**Toxoplasma gondii TGGT1_236910 – putative U2 snRNP auxiliary factor [A0A125YHP4]**

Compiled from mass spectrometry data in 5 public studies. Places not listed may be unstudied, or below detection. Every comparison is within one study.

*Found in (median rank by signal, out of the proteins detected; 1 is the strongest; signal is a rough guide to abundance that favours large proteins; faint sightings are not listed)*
- cultured cells | #860 of 2600 (1 study)
- tachyzoites | #1200 of 4400 (3 studies, 650 to 1400)

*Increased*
- cultured human cells; Toxoplasma gondii infection vs uninfected: quantified only in infected (n=6)